Escherichia coli Probable endopeptidase NlpC (nlpC)

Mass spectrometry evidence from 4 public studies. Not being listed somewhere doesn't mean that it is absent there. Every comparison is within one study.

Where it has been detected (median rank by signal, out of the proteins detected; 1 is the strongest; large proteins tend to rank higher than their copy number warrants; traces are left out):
cultured cells	#1300 of 2500 (1 study)

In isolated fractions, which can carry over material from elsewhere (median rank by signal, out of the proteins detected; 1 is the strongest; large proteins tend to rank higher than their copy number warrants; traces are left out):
cultured cells, outer membrane	#120 of 400 (1 study)

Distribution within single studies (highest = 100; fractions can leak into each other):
fractions of cultured cells: membrane vesicles, gradient fraction 8 100, membrane vesicles 97, membrane vesicles, gradient fraction 10 94, membrane vesicles, gradient fraction 11 78, down to membrane vesicles, gradient fraction 3 15

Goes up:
uropathogenic Escherichia coli CFT073 cells grown in MOPS glucose minimal medium | aerobic vs anaerobic growth, wild type | 1.7x (n=3)